Title: LOC100284080 (Aldolase-type TIM barrel family protein), Zea mays [B4FRC9]

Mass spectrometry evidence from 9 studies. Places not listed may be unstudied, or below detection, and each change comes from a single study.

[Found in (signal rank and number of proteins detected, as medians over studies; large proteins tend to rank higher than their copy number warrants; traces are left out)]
- root [rank 110 of 1000 (4 studies, 100 to 420)]
- embryo [rank 570 of 1700 (1 study)]
- root (Zea mays with Herbaspirillum seropedicae) [rank 530 of 1000 (1 study)]
- leaf [rank 770 of 1500 (3 studies, 240 to 840)]

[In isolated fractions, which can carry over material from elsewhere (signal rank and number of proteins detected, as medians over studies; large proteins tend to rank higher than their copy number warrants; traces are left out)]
- root apoplast, apoplastic fluid [rank 45 of 1200 (1 study)]
- leaf, depleted of abundant proteins [rank 540 of 2100 (1 study)]

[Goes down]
- callus induced from immature embryo (one month) vs immature embryo, in callus induced in culture from immature zygotic embryos of maize Tuxpeño VS-535 vs immature zygotic embryos of maize Tuxpeño VS-535: 1.7x (n=3)
- mature embryo vs immature embryo, in mature zygotic embryos of maize Tuxpeño VS-535 vs immature zygotic embryos of maize Tuxpeño VS-535: 1.6x (n=3)
- PEG osmotic stress vs control in tolerant line, in leaves of popcorn maize seedlings of the osmotic-tolerant inbred line 1824-2: 1.5x (n=3)